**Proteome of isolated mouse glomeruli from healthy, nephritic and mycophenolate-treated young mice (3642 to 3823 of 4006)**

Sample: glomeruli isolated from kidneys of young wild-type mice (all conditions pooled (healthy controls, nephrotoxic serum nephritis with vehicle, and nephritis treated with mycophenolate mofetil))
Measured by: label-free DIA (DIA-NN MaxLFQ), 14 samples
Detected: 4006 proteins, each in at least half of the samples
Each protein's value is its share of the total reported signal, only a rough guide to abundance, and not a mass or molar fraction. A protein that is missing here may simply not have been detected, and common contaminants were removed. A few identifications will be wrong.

| Rank | Symbol | Protein | Abundance (ppm) | Detected in |
| --- | --- | --- | --- | --- |
| 3642 | Tlr3 | Toll-like receptor 3 | 6.5 | 10/14 |
| 3643 | Fgf2 | Fibroblast growth factor 2 | 6.5 | 10/14 |
| 3644 | Ltf | Lactotransferrin | 6.5 | 9/14 |
| 3645 | Fbxw11 | F-box/WD repeat-containing protein 11 | 6.5 | 7/14 |
| 3646 | Oxnad1 | Oxidoreductase NAD-binding domain-containing protein 1 | 6.4 | 11/14 |
| 3647 | Pan2 | PAN2-PAN3 deadenylation complex catalytic subunit Pan2 | 6.4 | 8/14 |
| 3648 | Clca3a1 | Calcium-activated chloride channel regulator 3A-1 | 6.4 | 11/14 |
| 3649 | Taf6 | Transcription initiation factor TFIID subunit 6 | 6.4 | 12/14 |
| 3650 | Gnpda2 | Glucosamine-6-phosphate deaminase 2 | 6.4 | 9/14 |
| 3651 | Slc16a2 | Monocarboxylate transporter 8 | 6.4 | 11/14 |
| 3652 | Map1a | Microtubule-associated protein 1A | 6.4 | 9/14 |
| 3653 | Pafah2 | Platelet-activating factor acetylhydrolase 2, cytoplasmic | 6.4 | 8/14 |
| 3654 | Aarsd1 | Alanyl-tRNA editing protein Aarsd1 | 6.4 | 9/14 |
| 3655 | Czib | CXXC motif containing zinc binding protein | 6.3 | 9/14 |
| 3656 | Pcnx4 | Pecanex-like protein 4 | 6.3 | 7/14 |
| 3657 | Gstp1 | Glutathione S-transferase P 1 | 6.3 | 7/14 |
| 3658 | Scaf1 | Splicing factor, arginine/serine-rich 19 | 6.3 | 9/14 |
| 3659 | Pklr | Pyruvate kinase PKLR | 6.3 | 8/14 |
| 3660 | Iws1 | Protein IWS1 homolog | 6.3 | 10/14 |
| 3661 | Rfc1 | Replication factor C subunit 1 | 6.2 | 9/14 |
| 3662 | Pdp1 | [Pyruvate dehydrogenase [acetyl-transferring]]-phosphatase 1, mitochondrial | 6.2 | 7/14 |
| 3663 | Exog | Nuclease EXOG, mitochondrial | 6.2 | 7/14 |
| 3664 | Arhgef10l | Rho guanine nucleotide exchange factor 10-like protein | 6.2 | 9/14 |
| 3665 | Rhbdf1 | Inactive rhomboid protein 1 | 6.2 | 10/14 |
| 3666 | Upf2 | Regulator of nonsense transcripts 2 | 6.2 | 8/14 |
| 3667 | Rfc3 | Replication factor C subunit 3 | 6.2 | 7/14 |
| 3668 | Slc12a9 | Solute carrier family 12 member 9 | 6.2 | 8/14 |
| 3669 | Snrk | SNF-related serine/threonine-protein kinase | 6.1 | 9/14 |
| 3670 | Gemin5 | Gem-associated protein 5 | 6.1 | 7/14 |
| 3671 | Wdr37 | WD repeat-containing protein 37 | 6.1 | 13/14 |
| 3672 | Sap30bp | SAP30-binding protein | 6.1 | 10/14 |
| 3673 | Atp1a3 | Sodium/potassium-transporting ATPase subunit alpha-3 | 6.1 | 7/14 |
| 3674 | Cnrip1 | CB1 cannabinoid receptor-interacting protein 1 | 6.1 | 7/14 |
| 3675 | Ndst1 | Bifunctional heparan sulfate N-deacetylase/N-sulfotransferase 1 | 6.1 | 9/14 |
| 3676 | Shoc2 | Leucine-rich repeat protein SHOC-2 | 6.1 | 8/14 |
| 3677 | Aak1 | AP2-associated protein kinase 1 | 6.1 | 9/14 |
| 3678 | Pank4 | 4'-phosphopantetheine phosphatase | 6 | 11/14 |
| 3679 | Atxn2 | Ataxin-2 | 6 | 11/14 |
| 3680 | IntS13 | Integrator complex subunit 13 | 6 | 8/14 |
| 3681 | Sema3g | Semaphorin-3G | 6 | 9/14 |
| 3682 | Smarcb1 | SWI/SNF-related matrix-associated actin-dependent regulator of chromatin subfamily B member 1 | 6 | 8/14 |
| 3683 | Bltp1 | Bridge-like lipid transfer protein family member 1 | 6 | 10/14 |
| 3684 | Wapl | Wings apart-like protein homolog | 6 | 10/14 |
| 3685 | Flad1 | FAD synthase | 6 | 7/14 |
| 3686 | Dcakd | Dephospho-CoA kinase domain-containing protein | 6 | 9/14 |
| 3687 | Commd4 | COMM domain-containing protein 4 | 5.9 | 8/14 |
| 3688 | C2cd2l | Phospholipid transfer protein C2CD2L | 5.9 | 11/14 |
| 3689 | Ptpa | Serine/threonine-protein phosphatase 2A activator | 5.9 | 8/14 |
| 3690 | Zhx1 | Zinc fingers and homeoboxes protein 1 | 5.8 | 12/14 |
| 3691 | Svep1 | Sushi, von Willebrand factor type A, EGF and pentraxin domain-containing protein 1 | 5.8 | 8/14 |
| 3692 | Ints14 | Integrator complex subunit 14 | 5.8 | 13/14 |
| 3693 | Vps51 | Vacuolar protein sorting-associated protein 51 homolog | 5.8 | 10/14 |
| 3694 | Mpv17 | Mitochondrial inner membrane protein Mpv17 | 5.8 | 7/14 |
| 3695 | Smpd4 | Sphingomyelin phosphodiesterase 4 | 5.8 | 10/14 |
| 3696 | Maged1 | Melanoma-associated antigen D1 | 5.8 | 7/14 |
| 3697 | Vps26c | Vacuolar protein sorting-associated protein 26C | 5.7 | 8/14 |
| 3698 | Arhgap5 | Rho GTPase-activating protein 5 | 5.7 | 7/14 |
| 3699 | Atg7 | Ubiquitin-like modifier-activating enzyme ATG7 | 5.7 | 8/14 |
| 3700 | Tubgcp2 | Gamma-tubulin complex component 2 | 5.7 | 9/14 |
| 3701 | Nras | GTPase NRas | 5.7 | 7/14 |
| 3702 | Nhsl3 | NHS-like protein 3 | 5.7 | 8/14 |
| 3703 | Mios | GATOR2 complex protein MIOS | 5.7 | 8/14 |
| 3704 | Bacc1 | BPTF-associated chromatin complex component 1 | 5.7 | 9/14 |
| 3705 | Atp1b2 | Sodium/potassium-transporting ATPase subunit beta-2 | 5.7 | 8/14 |
| 3706 | Znfx1 | NFX1-type zinc finger-containing protein 1 | 5.7 | 11/14 |
| 3707 | Uap1l1 | UDP-N-acetylhexosamine pyrophosphorylase-like protein 1 | 5.7 | 7/14 |
| 3708 | Ubr5 | E3 ubiquitin-protein ligase UBR5 | 5.7 | 9/14 |
| 3709 | Pars2 | Probable proline--tRNA ligase, mitochondrial | 5.7 | 8/14 |
| 3710 | Romo1 | Reactive oxygen species modulator 1 | 5.7 | 8/14 |
| 3711 | Vangl2 | Vang-like protein 2 | 5.7 | 8/14 |
| 3712 | Iba57 | Iron-sulfur cluster assembly factor IBA57, mitochondrial | 5.6 | 7/14 |
| 3713 | Tom1 | Target of Myb1 membrane trafficking protein | 5.6 | 9/14 |
| 3714 | Erg | Transcriptional regulator ERG | 5.6 | 8/14 |
| 3715 | Rin3 | Ras and Rab interactor 3 | 5.6 | 8/14 |
| 3716 | Kif13a | Kinesin-like protein KIF13A | 5.6 | 10/14 |
| 3717 | Ube2i | SUMO-conjugating enzyme UBC9 | 5.6 | 7/14 |
| 3718 | Rps6ka1 | Ribosomal protein S6 kinase alpha-1 | 5.5 | 8/14 |
| 3719 | Rsad2 | S-adenosylmethionine-dependent nucleotide dehydratase RSAD2 | 5.5 | 10/14 |
| 3720 | Prkg1 | cGMP-dependent protein kinase 1 | 5.5 | 7/14 |
| 3721 | Piezo2 | Piezo-type mechanosensitive ion channel component 2 | 5.4 | 8/14 |
| 3722 | Akr1b8 | Aldose reductase-related protein 2 | 5.4 | 7/14 |
| 3723 | Lsp1 | Lymphocyte-specific protein 1 | 5.4 | 10/14 |
| 3724 | Gopc | Golgi-associated PDZ and coiled-coil motif-containing protein | 5.4 | 7/14 |
| 3725 | Dcn | Decorin | 5.4 | 8/14 |
| 3726 | Spn | Leukosialin | 5.4 | 9/14 |
| 3727 | Fkbp7 | Peptidyl-prolyl cis-trans isomerase FKBP7 | 5.4 | 8/14 |
| 3728 | Mpp2 | MAGUK p55 subfamily member 2 | 5.4 | 10/14 |
| 3729 | Antxr2 | Anthrax toxin receptor 2 | 5.3 | 12/14 |
| 3730 | Myh7 | Myosin-7 | 5.3 | 11/14 |
| 3731 | Col14a1 | Collagen alpha-1(XIV) chain | 5.3 | 9/14 |
| 3732 | Adck2 | Uncharacterized aarF domain-containing protein kinase 2 | 5.3 | 12/14 |
| 3733 | Bola1 | BolA-like protein 1 | 5.3 | 9/14 |
| 3734 | Nek7 | Serine/threonine-protein kinase Nek7 | 5.3 | 8/14 |
| 3735 | Lipc | Hepatic triacylglycerol lipase | 5.3 | 8/14 |
| 3736 | Aatf | Protein AATF | 5.2 | 10/14 |
| 3737 | Bin1 | Myc box-dependent-interacting protein 1 | 5.2 | 8/14 |
| 3738 | Slc16a10 | Monocarboxylate transporter 10 | 5.2 | 10/14 |
| 3739 | Gpatch1 | G patch domain-containing protein 1 | 5.2 | 9/14 |
| 3740 | Abcc3 | ATP-binding cassette sub-family C member 3 | 5.2 | 7/14 |
| 3741 | Ccdc186 | Coiled-coil domain-containing protein 186 | 5.2 | 11/14 |
| 3742 | Lrrc47 | Leucine-rich repeat-containing protein 47 | 5.1 | 8/14 |
| 3743 | Ptgr3 | Prostaglandin reductase-3 | 5.1 | 11/14 |
| 3744 | Oxr1 | Oxidation resistance protein 1 | 5.1 | 12/14 |
| 3745 | Osbpl3 | Oxysterol-binding protein-related protein 3 | 5.1 | 13/14 |
| 3746 | Sptb | Spectrin beta chain, erythrocytic | 5.1 | 10/14 |
| 3747 | Inpp5f | Phosphatidylinositide phosphatase SAC2 | 5.1 | 8/14 |
| 3748 | Col2a1 | Collagen alpha-1(II) chain | 5.1 | 10/14 |
| 3749 | Cyfip2 | Cytoplasmic FMR1-interacting protein 2 | 5.1 | 7/14 |
| 3750 | Rap1gap | Rap1 GTPase-activating protein 1 | 5.1 | 9/14 |
| 3751 | Zfp62 | Zinc finger protein 62 | 5.1 | 13/14 |
| 3752 | Cnnm3 | Metal transporter CNNM3 | 5.1 | 10/14 |
| 3753 | Smarcd3 | SWI/SNF-related matrix-associated actin-dependent regulator of chromatin subfamily D member 3 | 5.1 | 8/14 |
| 3754 | Ublcp1 | Ubiquitin-like domain-containing CTD phosphatase 1 | 5.1 | 8/14 |
| 3755 | Gtf3c2 | General transcription factor 3C polypeptide 2 | 5.1 | 7/14 |
| 3756 | Xxylt1 | Xyloside xylosyltransferase 1 | 5.1 | 11/14 |
| 3757 | Mrpl3 | Large ribosomal subunit protein uL3m | 5 | 9/14 |
| 3758 | Prmt5 | Protein arginine N-methyltransferase 5 | 5 | 7/14 |
| 3759 | Morf4l2 | Mortality factor 4-like protein 2 | 5 | 10/14 |
| 3760 | Znf32 | Zinc finger protein 32 | 5 | 11/14 |
| 3761 | Cox17 | Cytochrome c oxidase copper chaperone | 5 | 13/14 |
| 3762 | Znf436 | Zinc finger protein 436 | 5 | 13/14 |
| 3763 | Oplah | 5-oxoprolinase | 5 | 7/14 |
| 3764 | Rab11fip3 | Rab11 family-interacting protein 3 | 5 | 11/14 |
| 3765 | Cd300lg | CMRF35-like molecule 9 | 4.9 | 8/14 |
| 3766 | Aldh1b1 | Aldehyde dehydrogenase X, mitochondrial | 4.9 | 10/14 |
| 3767 | Cryab | Alpha-crystallin B chain | 4.9 | 9/14 |
| 3768 | Smarcd1 | SWI/SNF-related matrix-associated actin-dependent regulator of chromatin subfamily D member 1 | 4.9 | 7/14 |
| 3769 | Arfgap3 | ADP-ribosylation factor GTPase-activating protein 3 | 4.9 | 9/14 |
| 3770 | Apip | Methylthioribulose-1-phosphate dehydratase | 4.9 | 7/14 |
| 3771 | Wdr7 | WD repeat-containing protein 7 | 4.9 | 7/14 |
| 3772 | Ckmt2 | Creatine kinase S-type, mitochondrial | 4.8 | 7/14 |
| 3773 | Rabl3 | Rab-like protein 3 | 4.8 | 8/14 |
| 3774 | Gatad2b | Transcriptional repressor p66-beta | 4.8 | 10/14 |
| 3775 | Ttc19 | Tetratricopeptide repeat protein 19, mitochondrial | 4.8 | 7/14 |
| 3776 | Ralgapa2 | Ral GTPase-activating protein subunit alpha-2 | 4.8 | 13/14 |
| 3777 | Ints3 | Integrator complex subunit 3 | 4.7 | 8/14 |
| 3778 | Scfd2 | Sec1 family domain-containing protein 2 | 4.7 | 8/14 |
| 3779 | Gfpt1 | Glutamine--fructose-6-phosphate aminotransferase [isomerizing] 1 | 4.7 | 7/14 |
| 3780 | Pik3c3 | Phosphatidylinositol 3-kinase catalytic subunit type 3 | 4.7 | 11/14 |
| 3781 | Efnb2 | Ephrin-B2 | 4.7 | 13/14 |
| 3782 | Gipc1 | PDZ domain-containing protein GIPC1 | 4.7 | 10/14 |
| 3783 | Glod5 | Glyoxalase domain-containing protein 5 | 4.7 | 8/14 |
| 3784 | Ttyh3 | Protein tweety homolog 3 | 4.7 | 13/14 |
| 3785 | Rmnd1 | Required for meiotic nuclear division protein 1 homolog | 4.7 | 7/14 |
| 3786 | Wwp2 | NEDD4-like E3 ubiquitin-protein ligase WWP2 | 4.7 | 11/14 |
| 3787 | Ctps2 | CTP synthase 2 | 4.7 | 7/14 |
| 3788 | Oas1a | 2'-5'-oligoadenylate synthase 1A | 4.7 | 7/14 |
| 3789 | Tsnax | Translin-associated protein X | 4.6 | 8/14 |
| 3790 | Ddrgk1 | DDRGK domain-containing protein 1 | 4.6 | 11/14 |
| 3791 | Rmc1 | Regulator of MON1-CCZ1 complex | 4.6 | 10/14 |
| 3792 | Abr | Active breakpoint cluster region-related protein | 4.6 | 8/14 |
| 3793 | Krr1 | KRR1 small subunit processome component homolog | 4.6 | 7/14 |
| 3794 | Khk | Ketohexokinase | 4.6 | 8/14 |
| 3795 | Gtf2f1 | General transcription factor IIF subunit 1 | 4.6 | 8/14 |
| 3796 | Wwp1 | NEDD4-like E3 ubiquitin-protein ligase WWP1 | 4.6 | 7/14 |
| 3797 | Camk2g | Calcium/calmodulin-dependent protein kinase type II subunit gamma | 4.5 | 10/14 |
| 3798 | Nrf1 | Nuclear respiratory factor 1 | 4.5 | 7/14 |
| 3799 | Dock4 | Dedicator of cytokinesis protein 4 | 4.5 | 10/14 |
| 3800 | Ank2 | Ankyrin-2 | 4.5 | 13/14 |
| 3801 | Atpsckmt | ATP synthase subunit C lysine N-methyltransferase | 4.5 | 9/14 |
| 3802 | Casp6 | Caspase-6 | 4.5 | 8/14 |
| 3803 | Anapc7 | Anaphase-promoting complex subunit 7 | 4.5 | 8/14 |
| 3804 | Parp12 | Protein mono-ADP-ribosyltransferase PARP12 | 4.4 | 10/14 |
| 3805 | Stk38 | Serine/threonine-protein kinase 38 | 4.4 | 7/14 |
| 3806 | Ifit1 | Antiviral innate immune response effector IFIT1 | 4.3 | 9/14 |
| 3807 | Aldh3b1 | Aldehyde dehydrogenase family 3 member B1 | 4.3 | 7/14 |
| 3808 | Akt1s1 | Proline-rich AKT1 substrate 1 | 4.3 | 8/14 |
| 3809 | Isg20l2 | Interferon-stimulated 20 kDa exonuclease-like 2 | 4.3 | 14/14 |
| 3810 | Tnnc1 | Troponin C, slow skeletal and cardiac muscles | 4.3 | 8/14 |
| 3811 | RO60 | RNA-binding protein Ro60 | 4.3 | 9/14 |
| 3812 | Atic | Bifunctional purine biosynthesis protein ATIC | 4.3 | 9/14 |
| 3813 | Ccdc91 | Coiled-coil domain-containing protein 91 | 4.3 | 7/14 |
| 3814 | Papln | Papilin | 4.3 | 10/14 |
| 3815 | Mre11 | Double-strand break repair protein MRE11 | 4.3 | 11/14 |
| 3816 | Gne | Bifunctional UDP-N-acetylglucosamine 2-epimerase/N-acetylmannosamine kinase | 4.2 | 8/14 |
| 3817 | Rrp1b | Ribosomal RNA processing protein 1 homolog B | 4.2 | 12/14 |
| 3818 | Afap1l2 | Actin filament-associated protein 1-like 2 | 4.2 | 10/14 |
| 3819 | Tbc1d22a | TBC1 domain family member 22A | 4.2 | 7/14 |
| 3820 | Cdk13 | Cyclin-dependent kinase 13 | 4.2 | 9/14 |
| 3821 | Paf1 | RNA polymerase II-associated factor 1 homolog | 4.2 | 8/14 |
| 3822 | Gatd1 | Glutamine amidotransferase-like class 1 domain-containing protein 1 | 4.2 | 7/14 |
| 3823 | Ythdc2 | 3'-5' RNA helicase YTHDC2 | 4.2 | 12/14 |